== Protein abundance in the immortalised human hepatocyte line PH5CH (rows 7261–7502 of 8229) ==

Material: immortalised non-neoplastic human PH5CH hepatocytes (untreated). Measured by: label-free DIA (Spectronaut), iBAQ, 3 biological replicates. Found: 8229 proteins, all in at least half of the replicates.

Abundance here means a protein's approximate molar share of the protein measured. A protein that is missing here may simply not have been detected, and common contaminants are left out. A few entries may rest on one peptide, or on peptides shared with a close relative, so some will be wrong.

Prostasin (PRSS8): 0.55 ppm, found in 2 of 3; Putative ribosome-binding factor A, mitochondrial (RBFA): 0.55 ppm; OX-2 membrane glycoprotein (CD200): 0.55 ppm; Protein N-lysine methyltransferase METTL21A (METTL21A): 0.55 ppm; Adhesion G-protein coupled receptor G6 (ADGRG6): 0.55 ppm; Midkine (MDK): 0.55 ppm; Lysine-specific demethylase 2B (KDM2B): 0.55 ppm; Cbp/p300-interacting transactivator 2 (CITED2): 0.55 ppm; Copper-transporting ATPase 1 (ATP7A): 0.55 ppm; Interferon regulatory factor 9 (IRF9): 0.55 ppm, found in 2 of 3; Solute carrier family 25 member 35 (SLC25A35): 0.55 ppm; Next to BRCA1 gene 1 protein (NBR1): 0.55 ppm; 5'-AMP-activated protein kinase subunit gamma-2 (PRKAG2): 0.55 ppm; Attractin (ATRN): 0.55 ppm; Pleckstrin homology-like domain family B member 3 (PHLDB3): 0.55 ppm; Ubiquitin-associated and SH3 domain-containing protein A (UBASH3A): 0.55 ppm; Zinc transporter 6 (SLC30A6): 0.55 ppm; Dolichyl pyrophosphate Glc1Man9GlcNAc2 alpha-1,3-glucosyltransferase (ALG8): 0.54 ppm; Leucine-rich repeats and immunoglobulin-like domains protein 1 (LRIG1): 0.54 ppm; Kinesin-like protein KIF16B (KIF16B): 0.54 ppm; G patch domain-containing protein 2 (GPATCH2): 0.54 ppm; Forkhead box protein M1 (FOXM1): 0.54 ppm; Diphthine methyltransferase (DPH7): 0.54 ppm; Tumor suppressor candidate gene 1 protein (TUSC1): 0.54 ppm, found in 2 of 3; DNA-binding protein RFX8 (RFX8): 0.54 ppm.
Slit homolog 3 protein (SLIT3): 0.54 ppm; Transmembrane protein 184A (TMEM184A): 0.54 ppm; Monoacylglycerol lipase ABHD6 (ABHD6): 0.54 ppm; Zinc finger protein 770 (ZNF770): 0.54 ppm; Membrane-associated guanylate kinase, WW and PDZ domain-containing protein 1 (MAGI1): 0.54 ppm; Creatine kinase M-type (CKM): 0.53 ppm; DCN1-like protein 3 (DCUN1D3): 0.53 ppm; Phospholipase DDHD1 (DDHD1): 0.53 ppm; Transmembrane 4 L6 family member 1 (TM4SF1): 0.53 ppm; Zinc phosphodiesterase ELAC protein 1 (ELAC1): 0.53 ppm; Platelet-activating factor acetylhydrolase 2, cytoplasmic (PAFAH2): 0.53 ppm; Kelch repeat and BTB domain-containing protein 4 (KBTBD4): 0.53 ppm; Netrin-4 (NTN4): 0.53 ppm, found in 2 of 3; Protein HEXIM2 (HEXIM2): 0.53 ppm; Extracellular sulfatase Sulf-2 (SULF2): 0.53 ppm; ATP-binding cassette sub-family C member 5 (ABCC5): 0.53 ppm; Coiled-coil domain-containing protein 92 (CCDC92): 0.52 ppm; Sorting nexin-21 (SNX21): 0.52 ppm; Polycomb group RING finger protein 5 (PCGF5): 0.52 ppm; Max-like protein X (MLX): 0.52 ppm, found in 2 of 3; Cathepsin S (CTSS): 0.52 ppm, found in 2 of 3; Guanine nucleotide exchange factor subunit RIC1 (RIC1): 0.52 ppm; Protocadherin gamma-B4 (PCDHGB4): 0.52 ppm, found in 2 of 3; Tyrosine-protein phosphatase non-receptor type 13 (PTPN13): 0.52 ppm; Probable inactive tRNA-specific adenosine deaminase-like protein 3 (ADAT3): 0.52 ppm, found in 2 of 3.
Centromere protein X (CENPX): 0.52 ppm, found in 2 of 3; Neural cell adhesion molecule 1 (NCAM1): 0.52 ppm; Dystrophia myotonica WD repeat-containing protein (DMWD): 0.52 ppm; Molybdenum cofactor biosynthesis protein 1 (MOCS1): 0.52 ppm; WD repeat-containing protein WRAP73 (WRAP73): 0.52 ppm; Ectonucleotide pyrophosphatase/phosphodiesterase family member 1 (ENPP1): 0.52 ppm; Transketolase-like protein 2 (TKTL2): 0.52 ppm; Genetic suppressor element 1 (GSE1): 0.52 ppm; snRNA-activating protein complex subunit 2 (SNAPC2): 0.52 ppm; Urokinase-type plasminogen activator (PLAU): 0.52 ppm; Short-chain dehydrogenase/reductase 3 (DHRS3): 0.52 ppm; Calcium-activated potassium channel subunit alpha-1 (KCNMA1): 0.52 ppm; Protein Shroom3 (SHROOM3): 0.51 ppm; Nesprin-3 (SYNE3): 0.51 ppm; Glucocorticoid modulatory element-binding protein 1 (GMEB1): 0.51 ppm; Probable JmjC domain-containing histone demethylation protein 2C (JMJD1C): 0.51 ppm; Ketimine reductase mu-crystallin (CRYM): 0.51 ppm, found in 2 of 3; Serine/threonine-protein phosphatase 6 regulatory ankyrin repeat subunit B (ANKRD44): 0.51 ppm; Ras-related protein Rap-2a (RAP2A): 0.51 ppm, found in 2 of 3; Extracellular matrix organizing protein FRAS1 (FRAS1): 0.51 ppm; Small integral membrane protein 1 (SMIM1): 0.51 ppm, found in 2 of 3; GDP-D-glucose phosphorylase 1 (GDPGP1): 0.51 ppm, found in 2 of 3; Fibroblast growth factor receptor 3 (FGFR3): 0.5 ppm; ETS-related transcription factor Elf-3 (ELF3): 0.5 ppm; Calmodulin-regulated spectrin-associated protein 3 (CAMSAP3): 0.5 ppm.
Fermitin family homolog 3 (FERMT3): 0.5 ppm; Glycoprotein endo-alpha-1,2-mannosidase (MANEA): 0.5 ppm; Protein phosphatase 1 regulatory subunit 37 (PPP1R37): 0.5 ppm; Zinc finger and BTB domain-containing protein 43 (ZBTB43): 0.5 ppm; Kinesin-like protein KIF7 (KIF7): 0.5 ppm; Ras-related GTP-binding protein A (RRAGA): 0.5 ppm; Phosphatidylinositol 4,5-bisphosphate 3-kinase catalytic subunit beta isoform (PIK3CB): 0.5 ppm; POC1 centriolar protein homolog A (POC1A): 0.5 ppm; Sp110 nuclear body protein (SP110): 0.5 ppm; tRNA wybutosine-synthesizing protein 3 homolog (TYW3): 0.49 ppm, found in 2 of 3; WD and tetratricopeptide repeats protein 1 (WDTC1): 0.49 ppm; Suppressor APC domain-containing protein 2 (SAPCD2): 0.49 ppm; Sesquipedalian-1 (PHETA1): 0.49 ppm; BCL2/adenovirus E1B 19 kDa protein-interacting protein 2 (BNIP2): 0.49 ppm; Eukaryotic translation initiation factor 1A, Y-chromosomal (EIF1AY): 0.49 ppm, found in 2 of 3; PAN2-PAN3 deadenylation complex subunit PAN3 (PAN3): 0.49 ppm; Forkhead box protein O3 (FOXO3): 0.49 ppm; Transmembrane protein 9B (TMEM9B): 0.48 ppm, found in 2 of 3; Protein jagged-1 (JAG1): 0.48 ppm; Laminin subunit gamma-2 (LAMC2): 0.48 ppm; Angiopoietin-related protein 3 (ANGPTL3): 0.48 ppm; Intraflagellar transport protein 140 homolog (IFT140): 0.48 ppm; Tyrosine-protein kinase ABL1 (ABL1): 0.48 ppm; Coiled-coil domain-containing protein 14 (CCDC14): 0.48 ppm; Endosomal transmembrane epsin interactor 1 (ENTREP1): 0.48 ppm, found in 2 of 3.
Protein FAM171A1 (FAM171A1): 0.48 ppm; GRB10-interacting GYF protein 1 (GIGYF1): 0.47 ppm; Zinc finger protein 639 (ZNF639): 0.47 ppm; Friend leukemia integration 1 transcription factor (FLI1): 0.47 ppm; Tumor necrosis factor alpha-induced protein 8 (TNFAIP8): 0.47 ppm; Protein O-linked-mannose beta-1,4-N-acetylglucosaminyltransferase 2 (POMGNT2): 0.47 ppm; Spindlin-4 (SPIN4): 0.47 ppm; Tetratricopeptide repeat protein 12 (TTC12): 0.47 ppm; Asparagine synthetase domain-containing protein 1 (ASNSD1): 0.47 ppm; Mediator of RNA polymerase II transcription subunit 7 (MED7): 0.47 ppm; Solute carrier family 23 member 2 (SLC23A2): 0.47 ppm; Carboxypeptidase B2 (CPB2): 0.47 ppm, found in 2 of 3; Interferon-induced helicase C domain-containing protein 1 (IFIH1): 0.47 ppm; Zinc finger protein 669 (ZNF669): 0.47 ppm; PAN2-PAN3 deadenylation complex catalytic subunit PAN2 (PAN2): 0.47 ppm; Centrosome-associated protein 350 (CEP350): 0.47 ppm; Zinc finger protein basonuclin-1 (BNC1): 0.47 ppm; Dickkopf-related protein 1 (DKK1): 0.47 ppm, found in 2 of 3; TBC1 domain family member 12 (TBC1D12): 0.47 ppm; NHS-like protein 1 (NHSL1): 0.46 ppm; G-protein coupled receptor-associated protein LMBRD2 (LMBRD2): 0.46 ppm; Leucine-rich repeat serine/threonine-protein kinase 2 (LRRK2): 0.46 ppm; Dymeclin (DYM): 0.46 ppm; TGF-beta-activated kinase 1 and MAP3K7-binding protein 3 (TAB3): 0.46 ppm; Ribosomal protein S6 kinase delta-1 (RPS6KC1): 0.46 ppm.
Collagen alpha-1(II) chain (COL2A1): 0.46 ppm; Ryanodine receptor 3 (RYR3): 0.46 ppm, found in 2 of 3; Inositol-trisphosphate 3-kinase C (ITPKC): 0.46 ppm; GTPase-activating Rap/Ran-GAP domain-like protein 3 (GARNL3): 0.46 ppm, found in 2 of 3; BTB/POZ domain-containing protein KCTD7 (KCTD7): 0.46 ppm; Sterile alpha motif domain-containing protein 9 (SAMD9): 0.46 ppm; Sulfotransferase 1C2 (SULT1C2): 0.46 ppm; GDNF-inducible zinc finger protein 1 (GZF1): 0.46 ppm; Dynein axonemal intermediate chain 4 (DNAI4): 0.46 ppm; Ciliogenesis and planar polarity effector 2 (CPLANE2): 0.46 ppm; Helicase ARIP4 (RAD54L2): 0.45 ppm; Lysine-specific demethylase 4B (KDM4B): 0.45 ppm; TBC domain-containing protein kinase-like protein (TBCK): 0.45 ppm; Peroxisomal N(1)-acetyl-spermine/spermidine oxidase (PAOX): 0.45 ppm; Glutathione peroxidase 3 (GPX3): 0.45 ppm; Myelin proteolipid protein (PLP1): 0.45 ppm, found in 2 of 3; Ceramide synthase 1 (CERS1): 0.45 ppm; Serum response factor (SRF): 0.45 ppm; Tubulin epsilon chain (TUBE1): 0.45 ppm; Transmembrane protein 242 (TMEM242): 0.45 ppm; Transcription factor Dp family member 3 (TFDP3): 0.45 ppm; Neurabin-1 (PPP1R9A): 0.45 ppm; Tubulointerstitial nephritis antigen-like (TINAGL1): 0.45 ppm, found in 2 of 3; Consortin (CNST): 0.45 ppm; Solute carrier family 53 member 1 (XPR1): 0.45 ppm.
EMILIN-1 (EMILIN1): 0.45 ppm, found in 2 of 3; Tissue factor pathway inhibitor 2 (TFPI2): 0.45 ppm; Secreted phosphoprotein 24 (SPP2): 0.44 ppm, found in 2 of 3; Bcl-2-related ovarian killer protein (BOK): 0.44 ppm; F-box/WD repeat-containing protein 8 (FBXW8): 0.44 ppm; Protein SHQ1 homolog (SHQ1): 0.44 ppm; FGFR1 oncogene partner 2 (FGFR1OP2): 0.44 ppm; Intraflagellar transport protein 46 homolog (IFT46): 0.44 ppm; DNA-binding protein SATB2 (SATB2): 0.44 ppm; Transducin-like enhancer protein 4 (TLE4): 0.44 ppm; Kinesin-like protein KIF18A (KIF18A): 0.44 ppm; B-cell lymphoma 3 protein (BCL3): 0.44 ppm; Threonine aspartase 1 (TASP1): 0.44 ppm; Myocyte-specific enhancer factor 2C (MEF2C): 0.44 ppm; 1-phosphatidylinositol 4,5-bisphosphate phosphodiesterase delta-1 (PLCD1): 0.44 ppm; Kidney mitochondrial carrier protein 1 (SLC25A30): 0.44 ppm; UDP-glucuronosyltransferase 2A2 (UGT2A2): 0.43 ppm; ERBB receptor feedback inhibitor 1 (ERRFI1): 0.43 ppm; Microtubule-associated tumor suppressor 1 (MTUS1): 0.43 ppm; UDP-N-acetylglucosamine transferase subunit ALG14 (ALG14): 0.43 ppm, found in 2 of 3; Serine/threonine-protein kinase 26 (STK26): 0.43 ppm, found in 2 of 3; Very long chain fatty acid elongase 1 (ELOVL1): 0.43 ppm, found in 2 of 3; Nucleus accumbens-associated protein 2 (NACC2): 0.43 ppm; Transcription factor SOX-6 (SOX6): 0.43 ppm, found in 2 of 3; Probable E3 ubiquitin-protein ligase HERC1 (HERC1): 0.43 ppm.
Microtubule-associated protein 1A (MAP1A): 0.43 ppm; AP-5 complex subunit beta-1 (AP5B1): 0.43 ppm; Rho GTPase-activating protein 27 (ARHGAP27): 0.43 ppm; Gap junction gamma-1 protein (GJC1): 0.43 ppm; Cyclin-dependent kinase 18 (CDK18): 0.43 ppm; Zinc finger and BTB domain-containing protein 11 (ZBTB11): 0.43 ppm; Ras-related protein Rab-3A (RAB3A): 0.43 ppm; SID1 transmembrane family member 2 (SIDT2): 0.42 ppm; Serpin B11 (SERPINB11): 0.42 ppm; Protein-lysine 6-oxidase (LOX): 0.42 ppm; KAT8 regulatory NSL complex subunit 2 (KANSL2): 0.42 ppm; RNA-binding E3 ubiquitin-protein ligase MEX3C (MEX3C): 0.42 ppm; Protein zer-1 homolog (ZER1): 0.42 ppm; Ankyrin-2 (ANK2): 0.42 ppm; RING finger and CHY zinc finger domain-containing protein 1 (RCHY1): 0.42 ppm; Zinc finger protein 800 (ZNF800): 0.42 ppm; SH3 domain-binding protein 2 (SH3BP2): 0.42 ppm, found in 2 of 3; Volume-regulated anion channel subunit LRRC8D (LRRC8D): 0.42 ppm; Zinc finger protein 48 (ZNF48): 0.42 ppm; Histone acetyltransferase KAT5 (KAT5): 0.42 ppm; AP-4 complex subunit beta-1 (AP4B1): 0.42 ppm; Zinc finger protein 813 (ZNF813): 0.42 ppm; Polyphosphoinositide phosphatase (FIG4): 0.42 ppm; DNA replication ATP-dependent helicase/nuclease DNA2 (DNA2): 0.42 ppm; Uncharacterized protein C15orf39 (C15orf39): 0.41 ppm.
Protein-L-isoaspartate O-methyltransferase domain-containing protein 2 (PCMTD2): 0.41 ppm; Lysine-specific demethylase 5B (KDM5B): 0.41 ppm; Low-density lipoprotein receptor-related protein 5 (LRP5): 0.41 ppm; E3 ubiquitin-protein ligase TRIM4 (TRIM4): 0.41 ppm; Cytosolic carboxypeptidase 1 (AGTPBP1): 0.41 ppm; Cholinephosphotransferase 1 (CHPT1): 0.41 ppm, found in 2 of 3; 52 kDa repressor of the inhibitor of the protein kinase (THAP12): 0.41 ppm, found in 2 of 3; Phosphatidylinositol-3,5-bisphosphate 3-phosphatase MTMR3 (MTMR3): 0.41 ppm; Jouberin (AHI1): 0.41 ppm; 2-Hydroxyacid oxidase 1 (HAO1): 0.41 ppm, found in 2 of 3; tRNA:m(4)X modification enzyme TRM13 homolog (TRMT13): 0.41 ppm; Mitochondrial transcription rescue factor 1 (MTRES1): 0.41 ppm; E3 ubiquitin-protein ligase MARCHF6 (MARCHF6): 0.41 ppm; Schlafen family member 5 (SLFN5): 0.4 ppm; Histone-lysine N-methyltransferase 2D (KMT2D): 0.4 ppm; Eukaryotic translation initiation factor 2-alpha kinase 3 (EIF2AK3): 0.4 ppm; Serine/threonine-protein kinase STK11 (STK11): 0.4 ppm; Ectopic P granules protein 5 homolog (EPG5): 0.4 ppm; BCL-6 corepressor-like protein 1 (BCORL1): 0.4 ppm; Tripartite motif-containing protein 59 (TRIM59): 0.4 ppm; Putative methyltransferase NSUN7 (NSUN7): 0.4 ppm; Zinc finger protein with KRAB and SCAN domains 8 (ZKSCAN8): 0.4 ppm; Serine/threonine-protein kinase 17B (STK17B): 0.4 ppm, found in 2 of 3; Uncharacterized aarF domain-containing protein kinase 5 (ADCK5): 0.4 ppm; Vacuolar protein sorting-associated protein 8 homolog (VPS8): 0.4 ppm.
Homeobox protein Meis1 (MEIS1): 0.4 ppm; Cyclin-C (CCNC): 0.4 ppm; Serine/threonine-protein kinase Sgk3 (SGK3): 0.4 ppm; Beta-1,3-galactosyl-O-glycosyl-glycoprotein beta-1,6-N-acetylglucosaminyltransferase 4 (GCNT4): 0.4 ppm; Trinucleotide repeat-containing gene 6C protein (TNRC6C): 0.4 ppm; Homocysteine-responsive endoplasmic reticulum-resident ubiquitin-like domain member 1 protein (HERPUD1): 0.4 ppm, found in 2 of 3; Ribonucleoprotein PTB-binding 2 (RAVER2): 0.4 ppm; StAR-related lipid transfer protein 3 (STARD3): 0.39 ppm; Tumor protein p53-inducible protein 11 (TP53I11): 0.39 ppm; Ankyrin repeat domain-containing protein 54 (ANKRD54): 0.39 ppm; Inositol 1,4,5-trisphosphate receptor-interacting protein-like 2 (ITPRIPL2): 0.39 ppm, found in 2 of 3; Transcriptional repressor NF-X1 (NFX1): 0.39 ppm; Roquin-2 (RC3H2): 0.39 ppm; Exostosin-like 3 (EXTL3): 0.39 ppm; Pannexin-1 (PANX1): 0.39 ppm; Cullin-associated NEDD8-dissociated protein 2 (CAND2): 0.39 ppm; PHD finger protein 20-like protein 1 (PHF20L1): 0.39 ppm.